== Pseudomonas aeruginosa PA3632 (UPF0033 domain-containing protein) [Q9HXZ8] ==

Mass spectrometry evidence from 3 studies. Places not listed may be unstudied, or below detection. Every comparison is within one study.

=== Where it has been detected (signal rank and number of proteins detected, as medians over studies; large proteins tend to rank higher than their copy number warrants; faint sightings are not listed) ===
- cultured cells: #1800 of 2800 (3 studies, 1200 to 2100)

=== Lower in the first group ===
- Pseudomonas aeruginosa clinical isolate LESB58 grown in cation-adjusted Mueller-Hinton broth | carbenicillin (4 h) vs untreated 4 h control | 2.3× (n=4)
- Pseudomonas aeruginosa clinical isolate LESB58 grown in cation-adjusted Mueller-Hinton broth | piperacillin (4 h) vs untreated 4 h control | 1.6× (n=4)